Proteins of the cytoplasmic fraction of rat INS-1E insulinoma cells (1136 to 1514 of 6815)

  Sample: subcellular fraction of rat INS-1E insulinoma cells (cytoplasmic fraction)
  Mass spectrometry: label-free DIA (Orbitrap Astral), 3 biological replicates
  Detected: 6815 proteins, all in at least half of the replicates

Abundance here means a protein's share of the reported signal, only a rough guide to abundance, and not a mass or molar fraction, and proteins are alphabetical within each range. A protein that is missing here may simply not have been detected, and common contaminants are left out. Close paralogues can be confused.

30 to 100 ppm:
A0ABK0M9W1 (Ribosomal protein L32 like 3); Aasdhppt (L-aminoadipate-semialdehyde dehydrogenase-phosphopantetheinyl transferase) [B2RYJ4]; Abi1 (Abl interactor 1) [Q9QZM5]; Abraxas2 (Abraxas 2, BRISC complex subunit) [D4A415]; AC139642.2 (Coiled-coil domain-containing protein 72) [A0ABK0LYW7]; Acap2 (Arf-GAP with coiled-coil, ANK repeat and PH domain-containing protein) [A0ABK0L432]; Acss2 (Propionate--CoA ligase) [A0A8I6GJ11]; Actg2 (Actin, gamma-enteric smooth muscle) [P63269]; Actl6a (Actin-like protein 6A) [A0ABK0LA29]; Adap1 (ArfGAP with dual PH domains 1) [O88768]; Adprs (ADP-ribosylhydrolase ARH3) [B0K017]; Akt1 (RAC-alpha serine/threonine-protein kinase) [P47196]; Akt2 (RAC-beta serine/threonine-protein kinase) [P47197]; Alad (Delta-aminolevulinic acid dehydratase) [P06214]; Ankrd44 (Ankyrin repeat domain 44) [A0ABK0LG50]; Anks3 (Ankyrin repeat and SAM domain-containing protein 3) [Q5M9H0]; Ap1g1 (AP-1 complex subunit gamma) [A0A8I5Y697]; Ap1m1 (AP-1 complex subunit mu-1) [Q32Q06]; Ap1s2 (AP complex subunit sigma) [A0A8I5ZVG9]; Ap3s1 (Adaptor related protein complex 3 subunit sigma 1) [A0A8I6A1F2]; Apeh (Acylamino-acid-releasing enzyme) [P13676]; Arhgap12 (Rho GTPase-activating protein 12) [D3ZDI5]; Arhgef1 (Rho guanine nucleotide exchange factor 1) [A0A0G2JU01]; Arhgef12 (Rho guanine nucleotide exchange factor 12) [A0A0G2K860]; Arl6 (ADP-ribosylation factor-like protein 6) [A0A8J8YB99].
Arpin (Arpin) [D4A1B2]; Arpp19 (cAMP-regulated phosphoprotein 19) [Q712U5]; Asap1 (ArfGAP with SH3 domain, ankyrin repeat and PH domain 1) [A0A0G2K451]; Asrgl1 (Isoaspartyl peptidase/L-asparaginase) [Q8VI04]; Ate1 (Arginyl-tRNA--protein transferase 1) [A0A8I6AL43]; Atg3 (Ubiquitin-like-conjugating enzyme ATG3) [Q6AZ50]; Atp6v1d (V-type proton ATPase subunit D) [F7EUL0]; Atxn2l (Ataxin 2-like) [A0A8J8XYP8]; Aurkb (Aurora kinase B) [O55099]; Bcr (Breakpoint cluster region protein) [F1LXF1]; Brcc3 (Lys-63-specific deubiquitinase BRCC36) [B2RYM5]; Brox (BRO1 domain-containing protein BROX) [Q4V8K5]; Btaf1 (B-TFIID TATA-box binding protein associated factor 1) [A0A8I5ZQD2]; Bzw2 (eIF5-mimic protein 1) [Q9WTT7]; C12h12orf43 (Protein CUSTOS) [A0A8I6B0G7]; Calr (Calreticulin) [P18418]; Carm1 (Histone-arginine methyltransferase CARM1) [Q4AE70]; Cars1 (Cysteine--tRNA ligase, cytoplasmic) [A0A8I6AVG0]; Castor2 (Cytosolic arginine sensor for mTORC1 subunit 2) [G3V665]; Cbfb (Core-binding factor subunit beta) [Q66HA7]; Cbx3 (Chromobox 3) [Q5RJK5]; Cc2d1b (Coiled-coil and C2 domain-containing protein 1B) [Q5FVK6]; Ccdc88a (Coiled coil domain containing 88A) [A0ABK0LW68]; Cdan1 (Codanin 1) [D4A1U4]; Cdv3 (Carnitine deficiency-associated gene expressed in ventricle 3) [A0A8I6GA98].
Chd1l (Chromodomain helicase DNA binding protein 1-like) [A0A8I5ZYW5]; Chga (Chromogranin-A) [P10354]; Chmp1b2 (Charged multivesicular body protein 1B2) [A0A8I6AP66]; Chmp2a (Charged multivesicular body protein 2A) [A0A8I5ZY10]; Ckap5 (Cytoskeleton-associated protein 5) [A0A8I6ALB1]; Ckmt1 (Creatine kinase U-type, mitochondrial) [Q5BJT9]; Clic5 (Chloride intracellular channel protein) [A0ABK0LRK3]; Clip1 (CAP-GLY domain containing linker protein 1) [A0A8I5ZNR1]; Cltb (Clathrin light chain B) [P08082]; Cnot1 (CCR4-NOT transcription complex, subunit 1) [G3V7M0]; Copb1 (Coatomer subunit beta) [P23514]; Copg1 (Coatomer subunit gamma-1) [Q4AEF8]; Coro1c (Coronin) [G3V624]; Cplx2 (Complexin-2) [P84087]; Crybb3 (Beta-crystallin B3) [P02524]; Crybg3 (Crystallin beta-gamma domain containing 3) [M0RDY6]; Csde1 (Cold shock domain-containing protein E1) [P18395]; Ctbp1 (C-terminal-binding protein 1) [Q9Z2F5]; Cwf19l1 (CWF19-like protein 1) [D3Z863]; Cyth1 (Cytohesin-1) [P97694]; Dclk1 (Serine/threonine-protein kinase DCLK1) [A0A8I5ZWQ8]; Dcp1b (5'-(N(7)-methylguanosine 5'-triphospho)-[mRNA] hydrolase) [D3ZZJ7]; Dcun1d1 (DCN1-like protein) [A0A8I5Y621]; Ddah2 (Putative hydrolase DDAH2) [Q6MG60]; Ddx25 (RNA helicase) [A6JYK6].
Deptor (DEP domain containing MTOR-interacting protein) [A0A8I6AIZ7]; Dhx57 (RNA helicase) [A0A0G2JZH9]; Diaph1 (Protein diaphanous homolog 1) [F1M775]; Dip2c (Disco-interacting protein 2 homolog C) [A0ABK0LXM4]; Dis3l2 (DIS3-like exonuclease 2) [D3ZIL9]; Dmxl1 (DmX-like protein 1) [D4AA13]; Dnajc7 (DnaJ homolog subfamily C member 7) [A0A0G2K435]; Dnph1 (5-hydroxymethyl-dUMP N-hydrolase) [O35820]; Dop1b (DOP1 leucine zipper like protein B) [A0A0G2JXD9]; Dpp9 (dipeptidyl-peptidase IV) [M0R781]; Dpysl3 (Dihydropyrimidinase-related protein 3) [Q62952]; Dr1 (Protein Dr1) [Q5XI68]; Drap1 (Dr1-associated corepressor) [A0JPP1]; Dync1i1 (Dynein cytoplasmic 1 intermediate chain 1) [A0A8I6G4X7]; Dynlt1 (Dynein light chain Tctex-type 1) [Q9Z336]; Eef2k (Eukaryotic elongation factor 2 kinase) [P70531]; Efl1 (Elongation factor-like GTPase 1) [D3ZXJ5]; Eftud2 (116 kDa U5 small nuclear ribonucleoprotein component) [F1LM66]; Ehd4 (EH-domain containing 4) [Q8R3Z7]; Eif2b2 (Translation initiation factor eIF2B subunit beta) [A0A8I6GEG4]; Eif2b5 (Translation initiation factor eIF2B subunit epsilon) [Q64350]; Eif3k (Eukaryotic translation initiation factor 3 subunit K) [A0A8I6AIB7]; Eipr1 (EARP and GARP complex-interacting protein 1) [Q5PPK9]; Elac2 (Zinc phosphodiesterase ELAC protein 2) [A0A8I6AHK2]; Elp2 (Elongator complex protein 2) [Q496Z0].
Enoph1 (Enolase-phosphatase E1) [Q5PPH0]; Eny2 (Transcription and mRNA export factor ENY2) [A0A8I5ZVD6]; Epg5 (Ectopic P-granules 5 autophagy tethering factor) [A0A0G2JZ84]; Exoc5 (Exocyst complex component 5) [P97878]; Fabp3 (Fatty acid-binding protein, heart) [P07483]; Faf1 (Fas associated factor 1) [A0A8I6A189]; Fam114a2 (Family with sequence similarity 114, member A2) [A0ABK0LAK6]; Fam98b (Family with sequence similarity 98, member B) [D4AE02]; Farsa (Phenylalanine--tRNA ligase alpha subunit) [Q505J8]; Fbxl15 (F-box/LRR-repeat protein 15) [D4ABB4]; Fbxo7 (F-box only protein 7) [Q68FS3]; Fkbp3 (peptidylprolyl isomerase) [A0A8I6AGJ8]; Flnb (Filamin B) [A0A0G2JXT8]; Fn1 (Fibronectin) [A0A8I6A5M1]; Fnta (Protein farnesyltransferase/geranylgeranyltransferase type-1 subunit alpha) [Q5RKJ4]; Fyb1 (FYN-binding protein 1) [D3ZIE4]; Gabarapl1 (GABA type A receptor associated protein like 1) [A0A8L2RBX1]; Galk2 (N-acetylgalactosamine kinase) [Q5XIG6]; Gatd1 (Glutamine amidotransferase-like class 1 domain-containing protein 1) [M0R4Z8]; Gclm (Glutamate--cysteine ligase regulatory subunit) [P48508]; Gga3 (ADP-ribosylation factor-binding protein GGA3) [A0A0G2JV04]; Ggct (gamma-glutamylcyclotransferase) [D3ZPV8]; Glrx (Glutaredoxin-1) [Q9ESH6]; GLTP (Glycolipid transfer protein) [B0BNM9]; Gnas (Guanine nucleotide-binding protein G(s) subunit alpha) [A0A8I6AN29].
Gprasp2 (G protein-coupled receptor associated sorting protein 2) [D4A542]; Gpsm1 (G-protein-signaling modulator 1) [Q9R080]; Grhpr (Glyoxylate reductase/hydroxypyruvate reductase) [A0A8J8XIM5]; Grk2 (G protein-coupled receptor kinase) [A0A8I5ZSR9]; Gsdme (Gasdermin E) [F1MAG0]; Gsk3b (Glycogen synthase kinase-3 beta) [A0A0G2JSH4]; Gss (Glutathione synthetase) [A0A8I6AYD3]; Gstt2 (Glutathione S-transferase theta-2) [P30713]; Guk1 (Guanylate kinase) [A0A8I5ZT32]; Gyg1 (Glycogenin-1) [O08730]; H2az1 (Histone H2A.Z) [P0C0S7]; H2bc18 (Histone H3) [A0ABK0LZT8]; Hbs1l (HBS1-like protein) [Q6AXM7]; Hdac2 (Histone deacetylase 2) [A0ABK0LVE7]; Hdgfl2 (Hepatoma-derived growth factor-related protein 2) [Q925G1]; Herc1 (HECT and RLD domain containing E3 ubiquitin protein ligase family member 1) [A0A0G2JTT6]; Hist1h2bq (Histone H2B) [A0A8I6GIR1]; Hs1bp3 (HCLS1-binding protein 3) [D4A6D9]; Hspa12a (Heat shock 70 kDa protein 12A) [D3ZC55]; Hspa14 (Heat shock 70 kDa protein 14) [Q6AYB4]; Hspbp1 (Hsp70-binding protein 1) [Q6IMX7]; Ica1 (Islet cell autoantigen 1) [Q63054]; Ifi47 (Interferon gamma inducible protein 47) [E9PU10]; Igfbp3 (Insulin-like growth factor-binding protein 3) [P15473]; Ilk (Scaffold protein ILK) [Q99J82].
Inpp5f (Inositol polyphosphate-5-phosphatase F) [D3ZKG7]; Ipo8 (Importin 8) [A0ABK0LLV8]; Irgq (Immunity-related GTPase Q) [A0A8I5ZUT2]; Isg20 (Interferon stimulated exonuclease gene 20) [A0A0G2KA38]; Kif1a (Kinesin-like protein KIF1A) [F1M4A4]; Kif21a (Kinesin family member 21A) [A0A8I6AMC6]; Kif3b (Kinesin-like protein) [A0ABK0LAF7]; Kif5c (Kinesin heavy chain isoform 5C) [P56536]; Klc4 (Kinesin light chain 4) [Q5PQM2]; Kpna2 (Importin subunit alpha) [A0A8I5Y0C8]; Kpna6 (Importin subunit alpha) [A0A0G2JZS1]; Krt18 (Keratin, type I cytoskeletal 18) [Q5BJY9]; Larp1 (La ribonucleoprotein 1, translational regulator) [A0A8I6GJC3]; Lcp1 (Lymphocyte cytosolic protein 1) [A0A8I6G984]; Ldhb (L-lactate dehydrogenase B chain) [P42123]; LOC120097492 (Small ribosomal subunit protein uS4) [M0RB65]; Lrrc40 (Leucine rich repeat containing 40) [A0A8I6GL58]; Lsm12 (LSM12 homolog) [A0A8I6GM11]; Madd (MAP kinase-activating death domain protein) [A0A8L2Q8M9]; Maged2 (Melanoma-associated antigen D1) [Q3B7U1]; Map2k3 (mitogen-activated protein kinase kinase) [A0ABK0LMA9]; Map4k4 (non-specific serine/threonine protein kinase) [A0A0G2K7W4]; Map7 (Microtubule-associated protein 7) [A0A8I6AJJ5]; Mapk14 (Mitogen-activated protein kinase 14) [G3V617]; Mapk9 (Mitogen-activated protein kinase 9) [P49186].
Mat2b (Methionine adenosyltransferase 2 subunit beta) [Q5U2R0]; Mdh2 (Malate dehydrogenase, mitochondrial) [P04636]; Metap1 (Methionine aminopeptidase) [D3ZE72]; Mettl26 (Methyltransferase-like 26) [Q497C3]; Mid1ip1 (Mid1-interacting protein 1) [Q6P7D5]; Mlx (Max-like protein X) [A0A8I5ZVP0]; Mlxip (MLX interacting protein) [F1M051]; Mlxipl (MLX interacting protein-like) [A0A8I6ADP9]; Mpst (3-mercaptopyruvate sulfurtransferase) [P97532]; Mtap (S-methyl-5'-thioadenosine phosphorylase) [A0A0G2K583]; Mvb12a (Multivesicular body subunit 12A) [Q6P777]; Mycbp2 (RCR-type E3 ubiquitin transferase) [A0A8I6A2N3]; Myh10 (Myosin-10) [A0A8I5ZJL1]; Myh14 (Myosin heavy chain 14) [A0ABK0M939]; Myo1b (Unconventional myosin-Ib) [Q05096]; Myo1e (Unconventional myosin-Ie) [Q63356]; Naa16 (N(alpha)-acetyltransferase 16, NatA auxiliary subunit) [M0RC73]; Naa25 (N-alpha-acetyltransferase 25, NatB auxiliary subunit) [Q6QI44]; Nae1 (NEDD8-activating enzyme E1 regulatory subunit) [A0A8I6A0P5]; Nagk (N-acetyl-D-glucosamine kinase) [P81799]; Natd1 (Protein NATD1) [A0ABK0M3T4]; Ncapd2 (Condensin complex subunit 1) [A0A0G2JWH3]; Ncdn (Neurochondrin) [O35095]; Ncl (Nucleolin) [P13383]; Nhlrc2 (NHL repeat-containing protein 2) [A0ABK0M4I3].
Niban2 (Protein Niban 2) [B4F7E8]; Npm1 (Nucleophosmin) [P13084]; Ntan1 (N-terminal asparagine amidase) [Q5BK79]; Nub1 (NEDD8 ultimate buster 1) [A0A8I5Y4X4]; Nubp2 (Cytosolic Fe-S cluster assembly factor NUBP2) [Q68FS1]; Nudcd3 (NudC domain containing 3) [A0A8I6A4I4]; Nudt14 (Uridine diphosphate glucose pyrophosphatase NUDT14) [D4A1D4]; Nup62 (Nuclear pore glycoprotein p62) [P17955]; Nup93 (Nuclear pore complex protein Nup93) [Q66HC5]; Osbpl1a (Oxysterol-binding protein-related protein 1) [Q8K4M9]; Ostf1 (Osteoclast-stimulating factor 1) [Q6P686]; Otud6b (ubiquitinyl hydrolase 1) [A0A1W2Q6D9]; Ovca2 (Esterase OVCA2) [A0ABK0LFP2]; Oxr1 (Oxidation resistance protein 1) [A0A8I6AHK4]; Pabpc1l2b (Poly(A) binding protein, cytoplasmic 1-like 2A) [A0A8I5ZSJ2]; Pabpc4 (Polyadenylate-binding protein) [A0A8I6ACF6]; Pacs1 (Phosphofurin acidic cluster sorting protein 1) [O88588]; Pacsin1 (Protein kinase C and casein kinase substrate in neurons protein 1) [Q9Z0W5]; Pafah1b3 (Platelet-activating factor acetylhydrolase IB subunit alpha1) [O35263]; Pak1 (Serine/threonine-protein kinase PAK 1) [P35465]; Pak4 (non-specific serine/threonine protein kinase) [B5DF62]; Papola (Poly(A) polymerase) [A0A0G2K0C9]; Papss2 (3'-phosphoadenosine 5'-phosphosulfate synthase 2) [F7FL77]; Pcyt2 (Ethanolamine-phosphate cytidylyltransferase) [O88637]; Pdcl3 (Phosducin-like protein 3) [Q4KLJ8].
Pde1c (Phosphodiesterase) [A0A8I6AMU0]; Pdia6 (Protein disulfide-isomerase A6) [A0A8I5Y7R1]; Pdlim1 (PDZ and LIM domain protein 1) [P52944]; Pdpk1 (3-phosphoinositide-dependent protein kinase 1) [O55173]; Pdxp (Chronophin) [Q8VD52]; Pfdn1 (Prefoldin subunit 1) [A0A8I6A4I0]; Pfdn4 (Prefoldin subunit 4) [M0R5N4]; Pfdn5 (Prefoldin subunit 5) [F7FF81]; Pfdn6 (Prefoldin subunit 6) [Q6MGC4]; Pgghg (Protein-glucosylgalactosylhydroxylysine glucosidase) [D3ZY02]; Pgm3 (Phosphoacetylglucosamine mutase) [A0ABK0M278]; Phka1 (Phosphorylase b kinase regulatory subunit) [A0A096MJF7]; Picalm (Phosphatidylinositol binding clathrin assembly protein) [A0A8I6G718]; Pick1 (PRKCA-binding protein) [Q9EP80]; Pik3r4 (Phosphoinositide 3-kinase regulatory subunit 4) [P0C0R5]; Plekha1 (Pleckstrin homology domain containing A1) [A0ABK0M4A9]; Polr1c (DNA-directed RNA polymerases I and III subunit RPAC1) [A6JIS7]; Polr2d (RNA polymerase II subunit D) [D4A259]; Ppih (Peptidyl-prolyl cis-trans isomerase) [A0A8I6A6F0]; Ppm1a (Protein phosphatase 1A) [P20650]; Ppm1f (Protein phosphatase 1F) [Q9WVR7]; Ppp1cc (Serine/threonine-protein phosphatase PP1-gamma catalytic subunit) [P63088]; Ppp1r14b (Protein phosphatase 1 regulatory subunit 14) [A0ABK0LP75]; Ppp1r1a (Protein phosphatase 1 regulatory subunit 1A) [P19103]; Ppp1r2 (Protein phosphatase inhibitor 2) [P50411].
Ppp2r2d (Serine/threonine-protein phosphatase 2A 55 kDa regulatory subunit B) [A0A8I6GIT0]; Ppp2r5b (Serine/threonine-protein phosphatase 2A 56 kDa regulatory subunit beta isoform) [Q80W83]; Ppp2r5c (Serine/threonine-protein phosphatase 2A 56 kDa regulatory subunit) [A0A8I6A0C3]; Prdx6 (Peroxiredoxin-6) [O35244]; Prex1 (Phosphatidylinositol 3,4,5-trisphosphate-dependent Rac exchanger 1 protein) [A0A8I6GLR6]; Prkaca (cAMP-dependent protein kinase catalytic subunit alpha) [A1L1M0]; Prkag1 (5'-AMP-activated protein kinase subunit gamma-1) [P80385]; Prkcb (Protein kinase C beta type) [P68403]; Prkcd (Protein kinase C delta type) [A0A140UHX0]; Prmt5 (Protein arginine N-methyltransferase 5) [D4A0E8]; Prmt7 (Protein arginine N-methyltransferase 7) [Q5U4E8]; Prpf8 (Pre-mRNA-processing-splicing factor 8) [G3V6H2]; Prtfdc1 (Phosphoribosyl transferase domain containing 1) [A0A8I6AV37]; Prune1 (Exopolyphosphatase PRUNE1) [Q6AYG3]; Psmg4 (Proteasome assembly chaperone 4) [A0ABK0LFQ4]; Ptbp1 (Polypyrimidine tract-binding protein 1) [Q00438]; Ptpn23 (Tyrosine-protein phosphatase non-receptor type 23) [F1M951]; Ptrhd1 (peptidyl-tRNA hydrolase) [D3ZBG6]; Pus7 (Pseudouridylate synthase 7 homolog) [A0ABK0LQZ0]; Pycard (PYD and CARD domain containing) [G3V8L1]; Qng1 (Queuosine 5'-phosphate N-glycosylase/hydrolase) [F7FM32]; Rab21 (Ras-related protein Rab-21) [Q6AXT5]; Rab24 (RAB24, member RAS oncogene family) [A0A096MKB0]; Rab2a (small monomeric GTPase) [A0A8I6A522]; Rab2b (RAB2B, member RAS oncogene family) [A0A8I6G3N4].
Rab39a (small monomeric GTPase) [D3ZZP2]; Rabgap1l (RAB GTPase activating protein 1-like) [A0A8I6AXS5]; Rabggtb (Geranylgeranyl transferase type-2 subunit beta) [Q08603]; Rabl2 (RAB, member of RAS oncogene family like 2) [A0A0G2QC52]; Rasa2 (RAS p21 protein activator 2) [A0ABK0LJW4]; Rbsn (Rabenosyn, RAB effector) [D3ZL11]; Rela (Transcription factor p65) [Q7TQN4]; Rheb (GTP-binding protein Rheb) [Q62639]; Rida (2-iminobutanoate/2-iminopropanoate deaminase) [P52759]; Rnf114 (E3 ubiquitin-protein ligase RNF114) [Q6J2U6]; Rnmt (mRNA cap guanine-N(7) methyltransferase) [Q5U2U7]; Ro60 (Ro60, Y RNA binding protein) [A0ABK0LK12]; Rock2 (Rho-associated protein kinase 2) [A0A8I6A7C5]; Rpa1 (Replication protein A subunit) [A0A0G2KAT3]; Rpap3 (RNA polymerase II-associated protein 3) [Q68FQ7]; Rpe (Ribulose-phosphate 3-epimerase) [A0A0G2JW38]; Rpia (Ribose-5-phosphate isomerase) [D4A7L6]; Rpl22l2 (Ribosomal protein L22-like 2) [D3ZSF9]; Rplp1 (Large ribosomal subunit protein P1) [P19944]; Rprd1a (Regulation of nuclear pre-mRNA domain-containing protein 1A) [D4AAU4]; Rps27l3 (Ribosomal protein S27 like 3) [M0RA26]; Rps29 (Small ribosomal subunit protein uS14) [P62275]; Rps6ka5 (Ribosomal protein S6 kinase) [D3ZY17]; Rraga (Ras-related GTP-binding protein A) [Q63486]; Rragd (Ras-related GTP-binding protein) [B2RZ38].
Rrm2l1 (Ribonucleoside-diphosphate reductase subunit M2) [A0ABK0LYA4]; Rsu1 (Ras suppressor protein 1) [A0A8I5ZQM5]; Rtraf (RNA transcription, translation and transport factor protein) [F7EMB2]; Ruvbl2 (RuvB-like helicase) [G3V8T5]; Rwdd4 (RWD domain-containing protein 4) [Q569B7]; Sarnp (SAP domain-containing ribonucleoprotein) [Q498U4]; Sdsl (Serine dehydratase-like) [A0A6N3IN21]; Sec16a (Protein transport protein sec16) [A0A8I5ZTA3]; Serpinb9 (Serpin family B member 9) [A0A8I6A0T8]; Sh2b1 (SH2B adaptor protein 1) [M0R617]; Sh2b2 (SH2B adapter protein 2) [Q9Z200]; Sh3glb2 (Endophilin-B2) [Q5PPJ9]; Shpk (Sedoheptulokinase) [A6HGI8]; Sik3 (Serine/threonine-protein kinase SIK3) [M0RD40]; Skic8 (Superkiller complex protein 8) [Q4V7A0]; Smap2 (Small ArfGAP2) [A0A8J8XM71]; Smc2 (Structural maintenance of chromosomes protein) [D4A5Q2]; Smurf1 (HECT-type E3 ubiquitin transferase) [A0A0G2K105]; Snf8 (Vacuolar-sorting protein SNF8) [Q5RK19]; Snrnp200 (U5 small nuclear ribonucleoprotein 200 kDa helicase) [M3ZCQ2]; Snx4 (Sorting nexin 4) [E9PU13]; Spag9 (C-Jun-amino-terminal kinase-interacting protein 4) [A0A8I5ZJK4]; Sphkap (SPHK1 interactor, AKAP domain containing) [A0ABK0LBM9]; Sra1 (Steroid receptor RNA activator 1) [G3V8C6]; Srr (Serine racemase) [Q76EQ0].
Stambp (STAM-binding protein) [Q8R424]; Stat5a (Signal transducer and activator of transcription) [G3V8K7]; Stk25 (non-specific serine/threonine protein kinase) [A0A8I5ZQ80]; Stk3 (non-specific serine/threonine protein kinase) [A0ABK0LU43]; Stk39 (STE20/SPS1-related proline-alanine-rich protein kinase) [O88506]; Stmn1 (Stathmin) [P13668]; Strip1 (Striatin-interacting protein 1) [G3V8E2]; Strn (Striatin) [A0A8I6AG38]; Strn4 (Striatin 4) [A0A8I6AK86]; Stxbp2 (Syntaxin binding protein 2) [A0A8I5ZT02]; Surf2 (Surfeit 2) [A0A8I5ZX02]; Swi5 (DNA repair protein SWI5 homolog) [A0A8L2QIG3]; Syn1 (Synapsin-1) [P09951]; Synj1 (phosphoinositide 5-phosphatase) [A0A8I6A4X9]; Tars3 (threonine--tRNA ligase) [A0A8I6AAW1]; Tbc1d13 (TBC1 domain family member 13) [D4AEG7]; Tbc1d23 (TBC1 domain family member 23) [D4AAH9]; Tbc1d32 (Protein broad-minded) [D4A050]; Tbce (Tubulin-specific chaperone E) [Q5FVQ9]; Tcf25 (Transcription factor 25) [A0A8I6AR72]; Tln2 (Talin 2) [D3ZA84]; Tnpo2 (Transportin 2) [D3ZER6]; Tom1 (Target of myb1 membrane trafficking protein) [F7EYC4]; Tp53rkb (non-specific serine/threonine protein kinase) [D3ZCD7]; Tpmt (Thiopurine S-methyltransferase) [Q9Z0T0].
Trim25 (E3 ubiquitin/ISG15 ligase TRIM25) [D4A9N5]; Trip13 (Pachytene checkpoint protein 2 homolog) [Q5XHZ9]; Tsr2 (Pre-rRNA-processing protein TSR2 homolog) [A0ABK0M0R4]; Ube2g1 (Ubiquitin-conjugating enzyme E2 G1) [P62255]; Ube2v2 (Ubiquitin-conjugating enzyme E2 variant 2) [Q7M767]; Ube3a (Ubiquitin-protein ligase E3A) [A0ABK0L068]; Uchl3 (Ubiquitin carboxyl-terminal hydrolase isozyme L3) [Q91Y78]; Upf1 (Regulator of nonsense transcripts 1) [A0A0U1RS25]; Uprt (Uracil phosphoribosyltransferase homolog) [A0A8I6G3Q5]; Usp19 (ubiquitinyl hydrolase 1) [A0A8I6AF46]; Usp7 (Ubiquitin carboxyl-terminal hydrolase 7) [A0A8I5ZZJ8]; Vat1 (Synaptic vesicle membrane protein VAT-1 homolog) [Q3MIE4]; Vat1l (Vesicle amine transport 1-like) [M0R3N4]; Vps26b (VPS26 retromer complex component B) [B1WBS4]; Vps28 (Vacuolar protein sorting-associated protein 28 homolog) [B5DEN9]; Vps37a (Vacuolar protein sorting-associated protein 37A) [A6JPV3]; Vps45 (Vacuolar protein sorting-associated protein 45) [O08700]; Vps50 (Syndetin) [F1LSG8]; Vps53 (Vacuolar protein sorting-associated protein 53 homolog) [A0A8I6B4Q5]; Vwa5al1 (von Willebrand factor A domain-containing protein 5A) [A0A8I5Y0W2]; Wasf1 (Actin-binding protein WASF1) [Q5BJU7]; Wdr4 (WD repeat domain 4) [D4A0Q3]; Wdr77 (Methylosome protein WDR77) [Q4QR85]; Wipf2 (WAS/WASL interacting protein family, member 2) [D3ZUD3]; Wnk2 (non-specific serine/threonine protein kinase) [A0A8I5ZRK5].
Xpo7 (Exportin 7) [F1LQM9]; Zbtb8os (Protein archease) [M0R5Y9]; Zw10 (Centromere/kinetochore protein zw10 homolog) [Q4V8C2]; Zwilch (Protein zwilch) [D3ZG58].